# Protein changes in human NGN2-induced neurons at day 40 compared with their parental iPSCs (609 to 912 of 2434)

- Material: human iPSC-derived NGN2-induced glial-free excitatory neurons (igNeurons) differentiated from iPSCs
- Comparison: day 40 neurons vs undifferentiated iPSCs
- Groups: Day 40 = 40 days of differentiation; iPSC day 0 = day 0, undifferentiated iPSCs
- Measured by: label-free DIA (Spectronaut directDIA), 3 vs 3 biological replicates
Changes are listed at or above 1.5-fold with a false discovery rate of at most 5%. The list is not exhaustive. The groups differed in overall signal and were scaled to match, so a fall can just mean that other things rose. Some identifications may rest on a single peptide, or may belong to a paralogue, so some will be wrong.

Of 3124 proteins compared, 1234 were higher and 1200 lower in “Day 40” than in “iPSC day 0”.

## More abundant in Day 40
- TRIM3 Tripartite motif-containing protein 3	12-fold, 3/3 agree, q=1e-05
- GNB3 Guanine nucleotide-binding protein G(I)/G(S)/G(T) subunit beta-3	12-fold, 3/3 agree, q=0.001
- DNM3 Dynamin-3	12-fold, 3/3 agree, q=0.0008
- GSDME Gasdermin-E	12-fold, 3/3 agree, q=1e-05
- CAMSAP2 Calmodulin-regulated spectrin-associated protein 2	12-fold, 3/3 agree, q=1e-05
- PRKAR2B cAMP-dependent protein kinase type II-beta regulatory subunit	12-fold, 3/3 agree, q=0.0002
- GNAQ Guanine nucleotide-binding protein G(q) subunit alpha	12-fold, 3/3 agree, q=8e-07
- KIF5C Kinesin heavy chain isoform 5C	12-fold, 3/3 agree, q=2e-06
- CD200 OX-2 membrane glycoprotein	12-fold, 3/3 agree, q=1e-05
- SEPTIN6 Septin-6	12-fold, 3/3 agree, q=2e-05
- OGDHL 2-oxoglutarate dehydrogenase-like, mitochondrial	12-fold, 3/3 agree, q=5e-06
- HOOK3 Protein Hook homolog 3	12-fold, 3/3 agree, q=7e-06
- KATNAL1 Katanin p60 ATPase-containing subunit A-like 1	12-fold, 3/3 agree, q=2e-06
- PRKAR2A cAMP-dependent protein kinase type II-alpha regulatory subunit	12-fold, 3/3 agree, q=6e-07
- CYB5R1 NADH-cytochrome b5 reductase 1	12-fold, 3/3 agree, q=5e-05
- CSRP1 Cysteine and glycine-rich protein 1	11-fold, 3/3 agree, q=5e-05
- OXCT1 Succinyl-CoA:3-ketoacid coenzyme A transferase 1, mitochondrial	11-fold, 3/3 agree, q=6e-07
- FAHD1 Oxaloacetate tautomerase FAHD1, mitochondrial	11-fold, 3/3 agree, q=2e-06
- AAK1 AP2-associated protein kinase 1	11-fold, 3/3 agree, q=1e-06
- SOD2 Superoxide dismutase [Mn], mitochondrial	11-fold, 3/3 agree, q=3e-06
- RAP1GDS1 Rap1 GTPase-GDP dissociation stimulator 1	11-fold, 3/3 agree, q=1e-06
- SCPEP1 Retinoid-inducible serine carboxypeptidase	11-fold, 2/2 agree, q=0.01
- NECAP1 Adaptin ear-binding coat-associated protein 1	11-fold, 3/3 agree, q=4e-06
- PPP3CB Serine/threonine-protein phosphatase 2B catalytic subunit beta isoform	11-fold, 3/3 agree, q=8e-05
- ANXA2 Annexin A2	11-fold, 3/3 agree, q=4e-05
- MAPRE2 Microtubule-associated protein RP/EB family member 2	11-fold, 3/3 agree, q=2e-05
- AGRN Agrin	11-fold, 3/3 agree, q=3e-05
- PRKACB cAMP-dependent protein kinase catalytic subunit beta	11-fold, 3/3 agree, q=0.0004
- ASAH1 Acid ceramidase	11-fold, 3/3 agree, q=3e-06
- ABAT 4-aminobutyrate aminotransferase, mitochondrial	11-fold, 3/3 agree, q=6e-06
- CLASP2 CLIP-associating protein 2	11-fold, 3/3 agree, q=2e-06
- ATP6V1E1 V-type proton ATPase subunit E 1	11-fold, 3/3 agree, q=8e-06
- ATP6V1A V-type proton ATPase catalytic subunit A	11-fold, 3/3 agree, q=6e-07
- TP53I11 Tumor protein p53-inducible protein 11	11-fold, 3/3 agree, q=0.0002
- DTNA Dystrobrevin alpha	11-fold, 3/3 agree, q=3e-05
- ATP6V1B2 V-type proton ATPase subunit B, brain isoform	11-fold, 3/3 agree, q=6e-07
- PPFIA3 Liprin-alpha-3	11-fold, 3/3 agree, q=5e-05
- VWA5A von Willebrand factor A domain-containing protein 5A	11-fold, 3/3 agree, q=2e-06
- EHD3 EH domain-containing protein 3	11-fold, 3/3 agree, q=2e-05
- ADSS1 Adenylosuccinate synthetase isozyme 1	11-fold, 3/3 agree, q=2e-05
- SLC25A11 Mitochondrial 2-oxoglutarate/malate carrier protein	11-fold, 3/3 agree, q=1e-05
- HK1 Hexokinase-1	11-fold, 3/3 agree, q=6e-07
- CHCHD6 MICOS complex subunit MIC25	10-fold, 3/3 agree, q=2e-05
- SCAMP1 Secretory carrier-associated membrane protein 1	10-fold, 3/3 agree, q=2e-05
- KIF3A Kinesin-like protein KIF3A	10-fold, 3/3 agree, q=0.0001
- PMM1 Phosphomannomutase 1	10-fold, 3/3 agree, q=7e-06
- S100A10 Protein S100-A10	10-fold, 3/3 agree, q=0.001
- GNG4 Guanine nucleotide-binding protein G(I)/G(S)/G(O) subunit gamma-4	10-fold, 3/3 agree, q=9e-06
- PTGFRN Prostaglandin F2 receptor negative regulator	10-fold, 3/3 agree, q=4e-06
- SYT2 Synaptotagmin-2	10-fold, 3/3 agree, q=0.001
- SESTD1 SEC14 domain and spectrin repeat-containing protein 1	10-fold, 3/3 agree, q=4e-06
- BIN1 Myc box-dependent-interacting protein 1	10-fold, 3/3 agree, q=3e-06
- CFL2 Cofilin-2	10-fold, 3/3 agree, q=2e-06
- GLS Glutaminase kidney isoform, mitochondrial	10-fold, 3/3 agree, q=8e-07
- WDR7 WD repeat-containing protein 7	10-fold, 3/3 agree, q=0.0001
- PLXNA1 Plexin-A1	10-fold, 3/3 agree, q=9e-06
- HINT3 Adenosine 5'-monophosphoramidase HINT3	10-fold, 3/3 agree, q=2e-06
- KHDRBS3 KH domain-containing, RNA-binding, signal transduction-associated protein 3	9.9-fold, 3/3 agree, q=1e-05
- ROGDI Protein rogdi homolog	9.9-fold, 3/3 agree, q=5e-06
- ITGA7 Integrin alpha-7	9.9-fold, 3/3 agree, q=0.01
- BPHL Serine hydrolase BPHL	9.9-fold, 3/3 agree, q=1e-06
- CADM4 Cell adhesion molecule 4	9.8-fold, 3/3 agree, q=5e-06
- VPS26B Vacuolar protein sorting-associated protein 26B	9.7-fold, 3/3 agree, q=1e-06
- SRSF12 Serine/arginine-rich splicing factor 12	9.7-fold, 2/2 agree, q=0.007
- DPYSL2 Dihydropyrimidinase-related protein 2	9.7-fold, 3/3 agree, q=2e-06
- TMEFF1 Tomoregulin-1	9.6-fold, 3/3 agree, q=4e-05
- LRRC4B Leucine-rich repeat-containing protein 4B	9.5-fold, 3/3 agree, q=0.0001
- KIFAP3 Kinesin-associated protein 3	9.4-fold, 3/3 agree, q=7e-05
- TMX4 Thioredoxin-related transmembrane protein 4	9.4-fold, 3/3 agree, q=2e-05
- GNB2 Guanine nucleotide-binding protein G(I)/G(S)/G(T) subunit beta-2	9.4-fold, 3/3 agree, q=2e-06
- WASF3 Actin-binding protein WASF3	9.3-fold, 3/3 agree, q=1e-06
- CRAT Carnitine O-acetyltransferase	9.3-fold, 3/3 agree, q=0.002
- CACNA2D1 Voltage-dependent calcium channel subunit alpha-2/delta-1	9.2-fold, 3/3 agree, q=3e-05
- ATPAF2 ATP synthase mitochondrial F1 complex assembly factor 2	9.2-fold, 3/3 agree, q=4e-05
- MVP Major vault protein	9.2-fold, 3/3 agree, q=0.02
- PDXP Chronophin	9.2-fold, 3/3 agree, q=8e-07
- CRACD Capping protein-inhibiting regulator of actin dynamics	9.2-fold, 3/3 agree, q=0.0003
- NAGK N-acetyl-D-glucosamine kinase	9.1-fold, 3/3 agree, q=6e-07
- TBC1D24 TBC1 domain family member 24	9.1-fold, 3/3 agree, q=3e-05
- STX7 Syntaxin-7	9.1-fold, 3/3 agree, q=8e-07
- VAT1L Synaptic vesicle membrane protein VAT-1 homolog-like	9.1-fold, 3/3 agree, q=6e-07
- CDH2 Cadherin-2	9-fold, 3/3 agree, q=4e-05
- ERC1 ELKS/Rab6-interacting/CAST family member 1	9-fold, 3/3 agree, q=1e-05
- SBF1 Myotubularin-related protein 5	9-fold, 3/3 agree, q=3e-05
- IGFBPL1 Insulin-like growth factor-binding protein-like 1	8.9-fold, 3/3 agree, q=0.02
- TUBB8 Tubulin beta-8 chain	8.9-fold, 3/3 agree, q=0.001
- MYO18A Unconventional myosin-XVIIIa	8.8-fold, 3/3 agree, q=2e-05
- CYFIP2 Cytoplasmic FMR1-interacting protein 2	8.8-fold, 3/3 agree, q=1e-06
- NBEA Neurobeachin	8.7-fold, 3/3 agree, q=2e-05
- TUBA8 Tubulin alpha-8 chain	8.7-fold, 3/3 agree, q=2e-06
- WASF1 Actin-binding protein WASF1	8.7-fold, 3/3 agree, q=6e-05
- DUSP3 Dual specificity protein phosphatase 3	8.6-fold, 3/3 agree, q=4e-05
- IFIT5 Interferon-induced protein with tetratricopeptide repeats 5	8.5-fold, 3/3 agree, q=2e-05
- PCYOX1L Prenylcysteine oxidase 1-like	8.5-fold, 3/3 agree, q=4e-06
- CKMT1A Creatine kinase U-type, mitochondrial	8.5-fold, 3/3 agree, q=1e-06
- SDR39U1 Epimerase family protein SDR39U1	8.4-fold, 3/3 agree, q=6e-05
- STAU1 Double-stranded RNA-binding protein Staufen homolog 1	8.4-fold, 3/3 agree, q=0.01
- DGLUCY D-glutamate cyclase, mitochondrial	8.3-fold, 3/3 agree, q=8e-05
- ABL2 Tyrosine-protein kinase ABL2	8.3-fold, 3/3 agree, q=2e-05
- FSD1 Fibronectin type III and SPRY domain-containing protein 1	8.3-fold, 3/3 agree, q=1e-06
- SHTN1 Shootin-1	8.3-fold, 3/3 agree, q=0.003
- NUDT3 Diphosphoinositol polyphosphate phosphohydrolase 1	8.2-fold, 3/3 agree, q=1e-05
- OCRL Inositol polyphosphate 5-phosphatase OCRL	8.2-fold, 3/3 agree, q=4e-05
- ARHGAP35 Rho GTPase-activating protein 35	8.2-fold, 3/3 agree, q=3e-06
- ABLIM1 Actin-binding LIM protein 1	8.2-fold, 3/3 agree, q=0.01
- KIF21A Kinesin-like protein KIF21A	8.2-fold, 3/3 agree, q=4e-06
- MPZL1 Myelin protein zero-like protein 1	8.2-fold, 3/3 agree, q=9e-05
- TUBB2B Tubulin beta-2B chain	8.2-fold, 3/3 agree, q=0.0001
- ATP6V1H V-type proton ATPase subunit H	8.1-fold, 3/3 agree, q=1e-06
- TMED8 Protein TMED8	8.1-fold, 3/3 agree, q=7e-06
- TRIM46 Tripartite motif-containing protein 46	8.1-fold, 3/3 agree, q=2e-05
- ATP6V1D V-type proton ATPase subunit D	8.1-fold, 3/3 agree, q=8e-06
- GNA11 Guanine nucleotide-binding protein subunit alpha-11	8.1-fold, 3/3 agree, q=1e-06
- CDS2 Phosphatidate cytidylyltransferase 2	8-fold, 3/3 agree, q=7e-06
- ROBO1 Roundabout homolog 1	8-fold, 3/3 agree, q=0.0001
- PGM2L1 Glucose 1,6-bisphosphate synthase	7.9-fold, 3/3 agree, q=1e-06
- PIP4P2 Type 2 phosphatidylinositol 4,5-bisphosphate 4-phosphatase	7.9-fold, 3/3 agree, q=0.0003
- ADD2 Beta-adducin	7.9-fold, 3/3 agree, q=3e-06
- CD59 CD59 glycoprotein	7.9-fold, 3/3 agree, q=2e-05
- CTNNA2 Catenin alpha-2	7.9-fold, 3/3 agree, q=1e-05
- SERPINB1 Leukocyte elastase inhibitor	7.8-fold, 3/3 agree, q=7e-06
- RAPH1 Ras-associated and pleckstrin homology domains-containing protein 1	7.8-fold, 3/3 agree, q=0.0001
- SH3GLB1 Endophilin-B1	7.8-fold, 3/3 agree, q=5e-06
- CASK Peripheral plasma membrane protein CASK	7.7-fold, 3/3 agree, q=2e-06
- MBLAC2 Acyl-coenzyme A thioesterase MBLAC2	7.7-fold, 3/3 agree, q=1e-05
- NECTIN1 Nectin-1	7.7-fold, 3/3 agree, q=3e-05
- RMND1 Required for meiotic nuclear division protein 1 homolog	7.7-fold, 3/3 agree, q=4e-05
- LINGO1 Leucine-rich repeat and immunoglobulin-like domain-containing nogo receptor-interacting protein 1	7.7-fold, 3/3 agree, q=0.002
- PIP4K2B Phosphatidylinositol 5-phosphate 4-kinase type-2 beta	7.6-fold, 3/3 agree, q=1e-05
- RRM2 Ribonucleoside-diphosphate reductase subunit M2	7.6-fold, 2/2 agree, q=2e-05
- DST Dystonin	7.6-fold, 3/3 agree, q=3e-05
- VPS13C Intermembrane lipid transfer protein VPS13C	7.5-fold, 3/3 agree, q=9e-06
- ABHD10 Palmitoyl-protein thioesterase ABHD10, mitochondrial	7.5-fold, 3/3 agree, q=0.0002
- MPC2 Mitochondrial pyruvate carrier 2	7.4-fold, 3/3 agree, q=2e-05
- CAMK2G Calcium/calmodulin-dependent protein kinase type II subunit gamma	7.4-fold, 3/3 agree, q=6e-06
- ATP6V0D1 V-type proton ATPase subunit d 1	7.4-fold, 3/3 agree, q=6e-06
- NAGA Alpha-N-acetylgalactosaminidase	7.3-fold, 3/3 agree, q=0.0005
- GDAP1 Ganglioside-induced differentiation-associated protein 1	7.3-fold, 3/3 agree, q=0.009
- IDH3A Isocitrate dehydrogenase [NAD] subunit alpha, mitochondrial	7.3-fold, 3/3 agree, q=1e-06
- AGAP1 Arf-GAP with GTPase, ANK repeat and PH domain-containing protein 1	7.2-fold, 3/3 agree, q=0.007

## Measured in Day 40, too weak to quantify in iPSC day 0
- EVI5L EVI5-like protein	3/3 replicates
- CEP170B Centrosomal protein of 170 kDa protein B	3/3 replicates
- GFOD1 Glucose-fructose oxidoreductase domain-containing protein 1	3/3 replicates
- TTBK1 Tau-tubulin kinase 1	3/3 replicates
- ONECUT3 One cut domain family member 3	3/3 replicates
- PRMT8 Protein arginine N-methyltransferase 8	3/3 replicates
- SYNE1 Nesprin-1	3/3 replicates
- THSD7B Thrombospondin type-1 domain-containing protein 7B	3/3 replicates
- PCDHA6 Protocadherin alpha-6	3/3 replicates
- F2R Proteinase-activated receptor 1	3/3 replicates

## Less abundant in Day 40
- G3BP1 Ras GTPase-activating protein-binding protein 1	7.6-fold, 3/3 agree, q=3e-06
- BTF3 Transcription factor BTF3	7.6-fold, 3/3 agree, q=1e-06
- EXOSC2 Exosome complex component RRP4	7.6-fold, 3/3 agree, q=6e-06
- RRBP1 Ribosome-binding protein 1	7.5-fold, 3/3 agree, q=0.0002
- POLDIP3 Polymerase delta-interacting protein 3	7.5-fold, 3/3 agree, q=0.0004
- NASP Nuclear autoantigenic sperm protein	7.4-fold, 3/3 agree, q=7e-06
- EIF1AX Eukaryotic translation initiation factor 1A, X-chromosomal	7.4-fold, 2/2 agree, q=0.002
- RPS23 Small ribosomal subunit protein uS12	7.3-fold, 3/3 agree, q=1e-06
- SALL4 Sal-like protein 4	7.3-fold, 3/3 agree, q=0.0001
- APRT Adenine phosphoribosyltransferase	7.3-fold, 3/3 agree, q=1e-05
- GMPS GMP synthase [glutamine-hydrolyzing]	7.3-fold, 3/3 agree, q=3e-06
- IDE Insulin-degrading enzyme	7.3-fold, 3/3 agree, q=4e-06
- RPL27 Large ribosomal subunit protein eL27	7.2-fold, 3/3 agree, q=3e-06
- SF3B1 Splicing factor 3B subunit 1	7.2-fold, 3/3 agree, q=4e-06
- AP3B1 AP-3 complex subunit beta-1	7.2-fold, 3/3 agree, q=2e-06
- FASN Fatty acid synthase	7.2-fold, 3/3 agree, q=5e-06
- NPC2 NPC intracellular cholesterol transporter 2	7.2-fold, 3/3 agree, q=2e-06
- SMC4 Structural maintenance of chromosomes protein 4	7.2-fold, 2/2 agree, q=0.0001
- RPL22 Large ribosomal subunit protein eL22	7.2-fold, 3/3 agree, q=7e-06
- CNN2 Calponin-2	7.2-fold, 3/3 agree, q=3e-06
- FADS2 Acyl-CoA 6-desaturase	7.1-fold, 3/3 agree, q=3e-06
- DPF2 Zinc finger protein ubi-d4	7.1-fold, 3/3 agree, q=2e-05
- TOE1 Target of EGR1 protein 1	7.1-fold, 2/2 agree, q=0.002
- CPSF3 Cleavage and polyadenylation specificity factor subunit 3	7-fold, 3/3 agree, q=6e-06
- RPL35 Large ribosomal subunit protein uL29	7-fold, 3/3 agree, q=9e-06
- NCAPG Condensin complex subunit 3	7-fold, 2/2 agree, q=0.0001
- NOP58 Nucleolar protein 58	7-fold, 3/3 agree, q=0.0001
- PAPOLA Poly(A) polymerase alpha	7-fold, 3/3 agree, q=5e-05
- SRSF11 Serine/arginine-rich splicing factor 11	7-fold, 3/3 agree, q=6e-06
- PALS2 Protein PALS2	6.9-fold, 3/3 agree, q=0.0002
- DUT Deoxyuridine 5'-triphosphate nucleotidohydrolase, mitochondrial	6.9-fold, 3/3 agree, q=6e-07
- RPL36A Large ribosomal subunit protein eL42	6.9-fold, 3/3 agree, q=1e-05
- RBM25 RNA-binding protein 25	6.9-fold, 3/3 agree, q=6e-06
- PAICS Bifunctional phosphoribosylaminoimidazole carboxylase/phosphoribosylaminoimidazole succinocarboxamide synthetase	6.9-fold, 3/3 agree, q=1e-06
- EDF1 Endothelial differentiation-related factor 1	6.9-fold, 3/3 agree, q=6e-06
- SYMPK Symplekin	6.9-fold, 3/3 agree, q=0.0004
- SF3B2 Splicing factor 3B subunit 2	6.8-fold, 3/3 agree, q=0.0005
- UBAP2 Ubiquitin-associated protein 2	6.8-fold, 3/3 agree, q=6e-06
- RPL26 Large ribosomal subunit protein uL24	6.8-fold, 3/3 agree, q=0.001
- ROR1 Inactive tyrosine-protein kinase transmembrane receptor ROR1	6.8-fold, 2/2 agree, q=0.0001
- TMPO Lamina-associated polypeptide 2, isoforms beta/gamma	6.7-fold, 3/3 agree, q=2e-06
- NPM1 Nucleophosmin	6.7-fold, 3/3 agree, q=3e-06
- SEC24D Protein transport protein Sec24D	6.7-fold, 3/3 agree, q=0.005
- MTAP S-methyl-5'-thioadenosine phosphorylase	6.7-fold, 3/3 agree, q=9e-06
- NID1 Nidogen-1	6.6-fold, 3/3 agree, q=0.01
- RPL10A Large ribosomal subunit protein uL1	6.6-fold, 3/3 agree, q=2e-05
- ARFIP1 Arfaptin-1	6.6-fold, 3/3 agree, q=1e-05
- RNF2 E3 ubiquitin-protein ligase RING2	6.6-fold, 2/2 agree, q=0.005
- USP39 Ubiquitin carboxyl-terminal hydrolase 39	6.6-fold, 3/3 agree, q=2e-05
- RPL29 Large ribosomal subunit protein eL29	6.6-fold, 3/3 agree, q=6e-05
- SF3A3 Splicing factor 3A subunit 3	6.6-fold, 3/3 agree, q=2e-06
- HMGCS1 Hydroxymethylglutaryl-CoA synthase, cytoplasmic	6.6-fold, 3/3 agree, q=3e-05
- RPL28 Large ribosomal subunit protein eL28	6.6-fold, 3/3 agree, q=9e-06
- RPL21 Large ribosomal subunit protein eL21	6.6-fold, 3/3 agree, q=2e-06
- H1-5 Histone H1.5	6.6-fold, 3/3 agree, q=0.0002
- MFGE8 Lactadherin	6.5-fold, 3/3 agree, q=7e-06
- PCYT1A Choline-phosphate cytidylyltransferase A	6.5-fold, 2/2 agree, q=5e-05
- RPS17 Small ribosomal subunit protein eS17	6.4-fold, 3/3 agree, q=2e-06
- PUS1 Pseudouridylate synthase 1 homolog	6.4-fold, 3/3 agree, q=0.0004
- RPL31 Large ribosomal subunit protein eL31	6.4-fold, 3/3 agree, q=3e-06
- HNRNPF Heterogeneous nuclear ribonucleoprotein F	6.4-fold, 3/3 agree, q=1e-06
- UPF3B Regulator of nonsense transcripts 3B	6.4-fold, 3/3 agree, q=0.001
- SEC23B Protein transport protein Sec23B	6.4-fold, 3/3 agree, q=0.0005
- RPL8 Large ribosomal subunit protein uL2	6.4-fold, 3/3 agree, q=0.0002
- POU2F1 POU domain, class 2, transcription factor 1	6.4-fold, 3/3 agree, q=7e-06
- RPS6 Small ribosomal subunit protein eS6	6.3-fold, 3/3 agree, q=1e-05
- RPL17 Large ribosomal subunit protein uL22	6.3-fold, 3/3 agree, q=2e-06
- IGF2BP3 Insulin-like growth factor 2 mRNA-binding protein 3	6.3-fold, 3/3 agree, q=4e-06
- RANBP2 E3 SUMO-protein ligase RanBP2	6.3-fold, 3/3 agree, q=6e-06
- NSUN2 RNA cytosine C(5)-methyltransferase NSUN2	6.3-fold, 3/3 agree, q=2e-06
- SFRP1 Secreted frizzled-related protein 1	6.3-fold, 2/2 agree, q=0.01
- VRK1 Serine/threonine-protein kinase VRK1	6.2-fold, 2/2 agree, q=0.0007
- PFAS Phosphoribosylformylglycinamidine synthase	6.1-fold, 3/3 agree, q=1e-06
- PNO1 RNA-binding protein PNO1	6.1-fold, 3/3 agree, q=0.0008
- SLC29A1 Equilibrative nucleoside transporter 1	6.1-fold, 3/3 agree, q=2e-05
- CD2AP CD2-associated protein	6.1-fold, 3/3 agree, q=0.0001
- DDX42 ATP-dependent RNA helicase DDX42	6.1-fold, 3/3 agree, q=1e-06
- CHERP Calcium homeostasis endoplasmic reticulum protein	6.1-fold, 3/3 agree, q=0.01
- TOMM34 Mitochondrial import receptor subunit TOM34	6.1-fold, 2/2 agree, q=0.0006
- ARID3B AT-rich interactive domain-containing protein 3B	6-fold, 2/2 agree, q=0.002
- TMX1 Thioredoxin-related transmembrane protein 1	6-fold, 3/3 agree, q=7e-06
- RPL35A Large ribosomal subunit protein eL33	6-fold, 3/3 agree, q=3e-05
- ELAC2 Zinc phosphodiesterase ELAC protein 2	6-fold, 3/3 agree, q=6e-05
- THRAP3 Thyroid hormone receptor-associated protein 3	6-fold, 3/3 agree, q=3e-06
- ZNF207 BUB3-interacting and GLEBS motif-containing protein ZNF207	5.9-fold, 3/3 agree, q=0.0003
- EEF1A1 Elongation factor 1-alpha 1	5.9-fold, 3/3 agree, q=2e-05
- NUP188 Nucleoporin NUP188	5.9-fold, 3/3 agree, q=2e-05
- RPL23 Large ribosomal subunit protein uL14	5.9-fold, 3/3 agree, q=2e-06
- RPL6 Large ribosomal subunit protein eL6	5.9-fold, 3/3 agree, q=0.0001
- RPS11 Small ribosomal subunit protein uS17	5.9-fold, 3/3 agree, q=2e-06
- DKC1 H/ACA ribonucleoprotein complex subunit DKC1	5.9-fold, 2/2 agree, q=4e-05
- RPL36 Large ribosomal subunit protein eL36	5.9-fold, 3/3 agree, q=0.0004
- GTF2I General transcription factor II-I	5.8-fold, 3/3 agree, q=8e-06
- SHPK Sedoheptulokinase	5.8-fold, 3/3 agree, q=7e-05
- RPL11 Large ribosomal subunit protein uL5	5.8-fold, 3/3 agree, q=6e-07
- METAP1 Methionine aminopeptidase 1	5.7-fold, 2/2 agree, q=9e-05
- MLH1 DNA mismatch repair protein Mlh1	5.7-fold, 3/3 agree, q=6e-06
- BUD31 Protein BUD31 homolog	5.7-fold, 3/3 agree, q=2e-05
- SMAD4 Mothers against decapentaplegic homolog 4	5.7-fold, 3/3 agree, q=0.0002
- CDC73 Parafibromin	5.7-fold, 2/2 agree, q=0.001
- IPO5 Importin-5	5.7-fold, 3/3 agree, q=4e-06
- PARD6B Partitioning defective 6 homolog beta	5.7-fold, 2/2 agree, q=5e-05
- RPS27A Ubiquitin-ribosomal protein eS31 fusion protein	5.7-fold, 3/3 agree, q=9e-05
- RPL3 Large ribosomal subunit protein uL3	5.7-fold, 3/3 agree, q=2e-05
- NHP2 H/ACA ribonucleoprotein complex subunit 2	5.7-fold, 3/3 agree, q=4e-05
- NELFCD Negative elongation factor C/D	5.7-fold, 2/2 agree, q=0.006
- SERBP1 SERPINE1 mRNA-binding protein 1	5.7-fold, 3/3 agree, q=2e-05
- THOC2 THO complex subunit 2	5.7-fold, 3/3 agree, q=3e-05
- FTL Ferritin light chain	5.6-fold, 3/3 agree, q=0.0003
- RPL14 Large ribosomal subunit protein eL14	5.6-fold, 3/3 agree, q=1e-05
- JPT2 Jupiter microtubule associated homolog 2	5.6-fold, 3/3 agree, q=0.0007
- TRIM28 Transcription intermediary factor 1-beta	5.6-fold, 3/3 agree, q=7e-06
- RPL5 Large ribosomal subunit protein uL18	5.6-fold, 3/3 agree, q=8e-06
- DHCR24 Delta(24)-sterol reductase	5.5-fold, 3/3 agree, q=6e-05
- GEMIN4 Gem-associated protein 4	5.5-fold, 3/3 agree, q=1e-05
- ALPL Alkaline phosphatase, tissue-nonspecific isozyme	5.5-fold, 3/3 agree, q=2e-05
- RPS19 Small ribosomal subunit protein eS19	5.5-fold, 3/3 agree, q=2e-06
- TTLL12 Tubulin--tyrosine ligase-like protein 12	5.5-fold, 3/3 agree, q=0.0004
- SF3A1 Splicing factor 3A subunit 1	5.5-fold, 3/3 agree, q=3e-06
- BUB3 Mitotic checkpoint protein BUB3	5.5-fold, 3/3 agree, q=1e-06
- GLDC Glycine dehydrogenase (decarboxylating), mitochondrial	5.5-fold, 3/3 agree, q=0.0003
- RPS13 Small ribosomal subunit protein uS15	5.5-fold, 3/3 agree, q=1e-05
- POLR2A DNA-directed RNA polymerase II subunit RPB1	5.4-fold, 3/3 agree, q=0.0008
- RBM17 Splicing factor 45	5.4-fold, 3/3 agree, q=9e-06
- SHMT2 Serine hydroxymethyltransferase, mitochondrial	5.4-fold, 3/3 agree, q=2e-06
- NUP155 Nuclear pore complex protein Nup155	5.4-fold, 3/3 agree, q=3e-06
- STAT1 Signal transducer and activator of transcription 1-alpha/beta	5.4-fold, 3/3 agree, q=5e-06
- POLR2C DNA-directed RNA polymerase II subunit RPB3	5.4-fold, 2/2 agree, q=0.0001
- RPLP0 Large ribosomal subunit protein uL10	5.4-fold, 3/3 agree, q=7e-06
- HSPA14 Heat shock 70 kDa protein 14	5.3-fold, 3/3 agree, q=3e-05
- NUP160 Nuclear pore complex protein Nup160	5.3-fold, 3/3 agree, q=9e-06
- HCFC1 Host cell factor 1	5.3-fold, 3/3 agree, q=5e-06
- PPP4R3A Serine/threonine-protein phosphatase 4 regulatory subunit 3A	5.3-fold, 3/3 agree, q=1e-05
- RPL4 Large ribosomal subunit protein uL4	5.3-fold, 3/3 agree, q=8e-06
- RNF114 E3 ubiquitin-protein ligase RNF114	5.3-fold, 3/3 agree, q=1e-05
- EIF1 Eukaryotic translation initiation factor 1	5.3-fold, 3/3 agree, q=0.002
- LTA4H Leukotriene A-4 hydrolase	5.3-fold, 3/3 agree, q=3e-06
- TBL1XR1 F-box-like/WD repeat-containing protein TBL1XR1	5.3-fold, 3/3 agree, q=8e-05
- U2SURP U2 snRNP-associated SURP motif-containing protein	5.3-fold, 3/3 agree, q=5e-06
- NUP93 Nuclear pore complex protein Nup93	5.3-fold, 3/3 agree, q=3e-06

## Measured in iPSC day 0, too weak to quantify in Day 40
- SBNO1 Protein strawberry notch homolog 1	3/3 replicates
- ERCC6L DNA excision repair protein ERCC-6-like	3/3 replicates
- UTP25 U3 small nucleolar RNA-associated protein 25 homolog	3/3 replicates
- VAMP3 Vesicle-associated membrane protein 3	3/3 replicates
- ARID3A AT-rich interactive domain-containing protein 3A	3/3 replicates
- MYO6 Unconventional myosin-VI	3/3 replicates
- PHC1 Polyhomeotic-like protein 1	3/3 replicates
- ZC3H11A Zinc finger CCCH domain-containing protein 11A	3/3 replicates
- MAZ Myc-associated zinc finger protein	3/3 replicates
- CEP43 Centrosomal protein 43	3/3 replicates
- LIMS1 LIM and senescent cell antigen-like-containing domain protein 1	3/3 replicates
- ZIC5 Zinc finger protein ZIC 5	3/3 replicates
- TCEAL4 Transcription elongation factor A protein-like 4	3/3 replicates
- BOD1L1 Biorientation of chromosomes in cell division protein 1-like 1	3/3 replicates